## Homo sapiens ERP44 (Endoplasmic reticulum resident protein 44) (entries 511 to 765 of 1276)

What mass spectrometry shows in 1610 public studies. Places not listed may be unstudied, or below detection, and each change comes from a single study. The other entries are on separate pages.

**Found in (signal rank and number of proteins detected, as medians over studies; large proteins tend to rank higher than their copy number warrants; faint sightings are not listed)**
Flp-In T-REx 293 cells — #1200 of 8300 (1 study)
MO3.13 cells — #550 of 1800 (4 studies, 500 to 760)
OMM2.3 cells — #740 of 3300 (1 study)
SW620 cells — #910 of 5000 (6 studies, 780 to 1000)
UPMD2 cells — #720 of 3200 (1 study)
thrombus — #540 of 1800 (2 studies, 380 to 700)
MKL-1 cells (Homo sapiens with Merkel cell polyomavirus) — #800 of 3900 (1 study)
fibroblastic foci — #580 of 2000 (2 studies, 450 to 710)
embryonic stem cells — #1100 of 7100 (6 studies, 850 to 1500)
Ewing sarcoma cells — #1100 of 7300 (1 study)
pancreatic ductal adenocarcinoma cells — #490 of 1400 (1 study)
HD-MB03 cells — #850 of 4300 (2 studies, 640 to 1100)
Hs 766T cells — #640 of 2400 (2 studies, 560 to 700)
glomeruli — #800 of 3800 (2 studies, 580 to 1000)
KURAMOCHI cells — #920 of 5100 (1 study)
menstrual blood-derived mesenchymal stem cells — #460 of 1300 (1 study)
Capan-2 cells — #640 of 2400 (3 studies, 450 to 680)
Flp-In 293 cells — #1100 of 7700 (1 study)
NCI-H23 cells — #960 of 5400 (2 studies, 520 to 1400)
stem cell-derived cerebral organoids — #970 of 5600 (1 study)
SNU-C5 cells — #1200 of 8000 (1 study)
MRC-5 cells — #780 of 3500 (3 studies, 510 to 1000)
jejunal mucosa — #1000 of 6400 (1 study)
NCI-H929 cells — #1200 of 8500 (1 study)
MCF10A cells — #880 of 4500 (10 studies, middle half 730 to 990)
ARPE-19 cells — #1100 of 6600 (2 studies, 1000 to 1100)
A375R cells — #990 of 5600 (1 study)
A549 cells — #1000 of 6200 (29 studies, middle half 810 to 1400)
BE(2)-C cells — #970 of 5400 (2 studies, 910 to 1000)
EGI-1 cells — #1000 of 5800 (1 study)
melanoma tumor — #690 of 2700 (1 study)
SNU-475 cells — #430 of 1000 (1 study)
medulloblastoma — #1200 of 7700 (2 studies, 880 to 1500)
SK-N-BE(2) cells (Homo sapiens with Human alphaherpesvirus 3) — #1000 of 5600 (1 study)
HAP1 cells — #1100 of 7000 (12 studies, middle half 1000 to 1500)
HEK293T cells — #950 of 5100 (48 studies, middle half 700 to 1200)
U937 cells — #980 of 5400 (6 studies, 600 to 1400)
PL-21 cells — #1000 of 5700 (1 study)
right atrial appendage — #840 of 3900 (1 study)
urothelial tumoroids — #830 of 3800 (1 study)
gastric tumor stroma — #530 of 1500 (1 study)
osteosarcoma cells — #1100 of 7100 (1 study)
iPS cells — #780 of 3400 (5 studies, 620 to 1100)
seminal plasma — #380 of 780 (1 study)
H1299 cells — #1200 of 7300 (3 studies, 860 to 1200)
Huh7 cells (Homo sapiens with Dengue virus) — #580 of 1800 (1 study)
NIH:OVCAR-3 cells — #950 of 4900 (1 study)
HEK293 cells — #1000 of 5500 (51 studies, middle half 800 to 1200)
intermediate monocytes — #870 of 4100 (1 study)
cerebral cortex — #920 of 4600 (6 studies, 500 to 1500)
cortical neurons — #630 of 2200 (1 study)
KM12L4a cells — #1000 of 5600 (1 study)
PL45 cells — #680 of 2500 (1 study)
T24 cells — #1000 of 5700 (3 studies, 540 to 1100)
anterior lens capsule — #1000 of 5500 (1 study)
Ramos cells — #920 of 4500 (5 studies, 460 to 1400)
skin — #800 of 3400 (11 studies, middle half 680 to 860)
iPSC-derived podocytes — #800 of 3400 (1 study)
glomerulus — #590 of 1800 (5 studies, 400 to 830)
C-28/I2 cells — #850 of 3800 (1 study)
SK-BR-3 cells — #1000 of 5600 (3 studies, 560 to 1200)
DKFZ-BT40 cells — #1000 of 5600 (1 study)
brown adipocytes — #760 of 3100 (1 study)
COR-L24 cells — #1300 of 8500 (1 study)
activated CD4+ T cells — #810 of 3400 (1 study)
prostate tumor orthograft (Homo sapiens with Mus musculus) — #750 of 3000 (1 study)
MRC-5 cells (Homo sapiens with Simian adenovirus Y25 with Severe acute respiratory syndrome coronavirus 2) — #1100 of 5900 (1 study)
esophageal epithelium — #690 of 2500 (1 study)
JSQ-3 cells — #800 of 3300 (1 study)
A673 cells — #1100 of 5900 (2 studies, 870 to 1300)
peripheral blood leukocytes — #890 of 4100 (1 study)
1BR3-hTERT cells — #1200 of 7400 (1 study)
testis — #880 of 3900 (2 studies, 860 to 890)
EOL-1 cells — #1100 of 5900 (1 study)
SET-2 cells — #1100 of 5900 (1 study)
neuroblastoma cells — #880 of 3800 (1 study)
saliva — #460 of 1000 (3 studies, 300 to 530)
HPAF-II cells — #740 of 2700 (3 studies, 650 to 940)
iPSC-derived cardiomyocytes — #970 of 4600 (8 studies, middle half 760 to 1100)
CaOV3 cells — #1000 of 5000 (1 study)
AC16 cells — #1100 of 6500 (2 studies, 1100 to 1200)
NCI-H660 cells — #1400 of 9500 (1 study)
adipocytes — #870 of 3700 (2 studies, 720 to 1000)
lymph node — #640 of 2000 (1 study)
retina — #920 of 4100 (2 studies, 740 to 1100)
RCC4 cells — #1100 of 6300 (1 study)
RC-K8 cells — #1300 of 7800 (1 study)
T cells — #880 of 3700 (7 studies, 340 to 1900)
IGROV1 cells — #1000 of 5200 (1 study)
DAOY cells — #1100 of 5900 (2 studies, 950 to 1300)
HPDE cells — #730 of 2500 (1 study)
hippocampal graft (Homo sapiens with Mus musculus) — #1300 of 7600 (1 study)
C1R cells — #680 of 2200 (1 study)
sweat — #440 of 920 (2 studies, 430 to 450)
NCM460 cells — #540 of 1300 (1 study)
MDA-MB-435 cells — #660 of 2000 (1 study)
HCT-15 cells — #1100 of 5900 (2 studies, 610 to 1600)
teratoma — #860 of 3400 (1 study)
U1 cells (Homo sapiens with Human immunodeficiency virus 1) — #1200 of 6400 (1 study)
Huh1 cells — #1100 of 5900 (2 studies, 1100 to 1200)
PEO1 cells — #1200 of 6300 (1 study)
sputum — #630 of 1800 (3 studies, 620 to 660)
breast cell lines — #720 of 2300 (1 study)
PC-3 cells — #1100 of 5800 (10 studies, middle half 930 to 1600)
metastatic pancreatic ductal adenocarcinoma tumor — #1200 of 7000 (1 study)
hepatocyte spheroids — #840 of 3200 (3 studies, 760 to 970)
epidermis of skin equivalent — #900 of 3700 (1 study)
SK-N-BE(2)-C cells — #1000 of 4700 (1 study)
visceral adipose tissue — #710 of 2300 (3 studies, 470 to 790)
Panc-1 cells — #1100 of 5600 (8 studies, middle half 1000 to 1300)
prostate tumor xenograft — #580 of 1500 (1 study)
kidney tubules — #1100 of 5000 (1 study)
patient-derived tumoroids — #1200 of 6600 (1 study)
ReN-derived astrocytes — #720 of 2300 (1 study)
LUHMES cells — #1000 of 4700 (2 studies, 620 to 1500)
HCCLM3 cells — #1200 of 5800 (1 study)
hTERT RPE-1 cells — #1300 of 7100 (3 studies, 660 to 1500)
embryo — #520 of 1200 (1 study)
fibroblasts (Homo sapiens with Murine respirovirus) — #1300 of 7300 (1 study)
CD34+ hematopoietic stem/progenitor cells — #1300 of 7000 (1 study)
A549 cells (Homo sapiens with Simian adenovirus Y25 with Severe acute respiratory syndrome coronavirus 2) — #1200 of 6400 (1 study)
OVCAR-8 cells — #1200 of 6000 (3 studies, 910 to 1900)
RPMI-8226 cells — #1100 of 4900 (3 studies, 200 to 1100)
H4 neuroglioma cells — #890 of 3500 (1 study)
entorhinal cortex — #1100 of 4800 (1 study)
UMRC-2 cells — #750 of 2400 (1 study)
MDA-MB-436 cells — #620 of 1600 (1 study)
MDA-MB-231 cells — #990 of 4200 (39 studies, middle half 820 to 1200)
chronic lymphocytic leukemia cells — #950 of 3800 (3 studies, 920 to 1700)
imBMEP-A cells — #910 of 3500 (1 study)
high-grade glioma — #900 of 3500 (2 studies, 820 to 980)
articular cartilage — #390 of 630 (3 studies, 310 to 1700)
HT-29 cells — #1300 of 7100 (6 studies, 800 to 1700)
jejunal enteroids — #1300 of 6700 (1 study)
RPTEC/TERT1 cells — #890 of 3300 (2 studies, 870 to 920)
urinary bladder — #860 of 3100 (2 studies, 740 to 970)
colon cancer cells — #1200 of 6100 (1 study)
A549 cells (Homo sapiens with Influenza B virus) — #1100 of 5300 (1 study)
AC16 cells (Homo sapiens with Severe acute respiratory syndrome coronavirus 2) — #1000 of 4400 (1 study)
skin-derived mast cells — #1000 of 4100 (1 study)
dermal microvascular endothelial cells — #1300 of 6700 (2 studies, 1000 to 1500)
substantia nigra — #1100 of 4800 (3 studies, 800 to 1600)
brain organoids (Homo sapiens with Oropouche virus) — #1100 of 5200 (1 study)
LGG275 astrocytoma cells — #1100 of 5300 (1 study)
KGN cells — #1000 of 4100 (3 studies, 580 to 1300)
myoblasts — #810 of 2700 (2 studies, 570 to 1000)
skeletal muscle organoids — #480 of 920 (1 study)
iPSC-derived neural cells — #1400 of 8300 (1 study)
Jurkat cells — #1200 of 5900 (18 studies, middle half 1000 to 1800)
breast lobules — #470 of 900 (1 study)
iPSC-derived cortical neurons — #1200 of 5500 (2 studies, 1100 to 1300)
stratum corneum — #940 of 3500 (1 study)
NCI-H1650 cells — #920 of 3300 (1 study)
ovary — #950 of 3600 (2 studies, 900 to 1000)
cerebellar white matter — #480 of 890 (1 study)
MKN45 cells — #790 of 2400 (1 study)
SKOV3-IP1 cells — #1300 of 6300 (1 study)
SK-MEL-147 cells — #1400 of 8000 (1 study)
neural stem cells — #1500 of 8400 (2 studies, 680 to 2300)
NCI-H1975 cells — #1200 of 5500 (2 studies, 1200 to 1300)
HCT116 cells — #1200 of 5100 (34 studies, middle half 950 to 1400)
SEM cells — #1500 of 8100 (1 study)
exocrine pancreas parenchyma — #810 of 2500 (1 study)
induced regulatory T cells — #970 of 3500 (1 study)
naive B cells — #940 of 3300 (2 studies, 930 to 960)
glioblastoma — #960 of 3400 (8 studies, middle half 740 to 1400)
medulloblastoma tumor — #1500 of 8300 (1 study)
LOUCY cells — #990 of 3600 (1 study)
semen — #700 of 1800 (1 study)
spleen — #940 of 3200 (1 study)
outer annulus fibrosus — #640 of 1500 (1 study)
Expi293F cells — #970 of 3400 (1 study)
NCI-H1568 cells — #1400 of 7200 (1 study)
hCMEC/D3 cells — #1200 of 5500 (2 studies, 1100 to 1300)
SK-N-SH cells (Homo sapiens with Severe acute respiratory syndrome coronavirus 2) — #1100 of 4600 (1 study)
MDA-MB-468 cells — #1200 of 5600 (5 studies, 520 to 1400)
tumor interstitial fluid — #790 of 2200 (1 study)
786-O cells — #730 of 1900 (2 studies, 700 to 760)
tear fluid — #870 of 2700 (6 studies, 650 to 1700)
MDA-MB-231-LM2 cells — #1300 of 5600 (1 study)
MelJuSo cells — #1200 of 5000 (2 studies, 860 to 1500)
WaGa cells (Homo sapiens with Merkel cell polyomavirus) — #1100 of 4200 (1 study)
3D bone model — #980 of 3300 (1 study)
T-REx-293 cells — #1400 of 7100 (2 studies, 1400 to 1500)
interventricular septum — #1300 of 5400 (1 study)
SW48 cells — #980 of 3400 (1 study)
CA1 region of hippocampus — #1200 of 5300 (1 study)
oral squamous cell carcinoma tissue — #700 of 1700 (1 study)
saliva (microbial community with Homo sapiens) — #570 of 1100 (1 study)
MUTZ-3 cells — #1100 of 4200 (1 study)
skeletal muscle myotubes — #1000 of 3400 (2 studies, 720 to 1300)
QBI-293 cells — #1400 of 7000 (1 study)
olfactory mucosa — #990 of 3300 (1 study)
inner annulus fibrosus — #540 of 970 (1 study)
epidermis — #780 of 2100 (4 studies, 420 to 1000)
SK-HEP-1 cells — #1000 of 3600 (1 study)
thymus — #960 of 3100 (1 study)
right ventricle myocardium — #890 of 2600 (1 study)
breast — #890 of 2600 (5 studies, 370 to 1300)
uterine fluid — #860 of 2400 (1 study)
H292 cells — #710 of 1700 (1 study)
heart — #1000 of 3500 (4 studies, 590 to 1100)
143B cells — #1200 of 4500 (1 study)
kidney tubulointerstitium — #1400 of 6800 (1 study)
alveoli — #650 of 1400 (1 study)
T47D cells — #1100 of 4300 (8 studies, middle half 760 to 1400)
low-grade serous ovarian cancer cells — #1000 of 3400 (1 study)
foreskin fibroblasts — #960 of 3000 (3 studies, 450 to 1100)
A549 cells (Homo sapiens with Severe acute respiratory syndrome coronavirus 2) — #1100 of 4100 (4 studies, 880 to 1300)
C3A cells — #1000 of 3400 (1 study)
glioblastoma tumor — #990 of 3100 (1 study)
Ewing sarcoma xenograft tumors (Homo sapiens with Mus musculus) — #1300 of 5600 (1 study)
OCI cells — #950 of 2900 (1 study)
HFE145 cells — #870 of 2400 (1 study)
paraganglioma — #1000 of 3500 (1 study)
Huh-7 Lunet cells — #930 of 2700 (1 study)
NCI-H2030 cells — #1300 of 5600 (2 studies, 1000 to 1700)
perirhinal cortex — #1300 of 4900 (1 study)
KARPAS-45 cells — #1000 of 3400 (1 study)
kidney cortex — #1200 of 4600 (2 studies, 920 to 1500)
MOLT-16 cells — #1000 of 3400 (1 study)
HPAC cells — #890 of 2400 (3 studies, 830 to 1400)
SiHa cells — #690 of 1400 (1 study)
GP2d cells — #1400 of 6200 (1 study)
ABC-1 cells — #1000 of 3300 (1 study)
cancer-associated fibroblasts — #1500 of 6700 (2 studies, 330 to 2700)
heart left ventricle — #1200 of 4300 (4 studies, 1000 to 1500)
SeAx cells — #1100 of 3500 (1 study)
Huh7 cells (Homo sapiens with Zika virus) — #780 of 1800 (1 study)
451Lu cells — #1200 of 4000 (1 study)
HCC827 cells — #1200 of 4500 (2 studies, 370 to 2100)
cardiac microtissue — #1100 of 3300 (1 study)
UM-UC-3 cells — #1200 of 4100 (2 studies, 1100 to 1300)
left ventricle — #1300 of 5000 (5 studies, 800 to 1600)
bronchoalveolar lavage fluid — #830 of 2000 (3 studies, 440 to 1300)
LN-18 cells — #890 of 2300 (1 study)
cerebellum — #1100 of 3700 (4 studies, 930 to 1700)
HMC3 cells — #1700 of 8100 (2 studies, 990 to 2400)
CCRF-CEM cells — #1100 of 3600 (1 study)
trophectoderm stem cells — #1000 of 3000 (1 study)
cortical plate — #960 of 2600 (1 study)
iPSC-derived neuronal cells — #1600 of 7600 (1 study)
iPSC-derived cardiomyocyte differentiation culture — #1200 of 4400 (1 study)
femoral artery — #1100 of 3600 (1 study)
CFPAC-1 cells — #890 of 2200 (2 studies, 720 to 1000)
H1688 cells — #880 of 2200 (1 study)
ALL-SIL cells — #1100 of 3300 (1 study)
NALM-6 cells — #1700 of 8100 (1 study)
left atrial appendage — #890 of 2200 (1 study)
HMy2.C1R cells — #1700 of 7700 (1 study)
cardiac organoids — #1400 of 5200 (2 studies, 1300 to 1500)
HEK293 Flp-In cells — #1800 of 8400 (1 study)
Hs 578T cells — #1400 of 5600 (2 studies, 1100 to 1800)
D283 Med cells — #1900 of 9600 (1 study)
giant cell tumor of bone cells — #1600 of 7000 (1 study)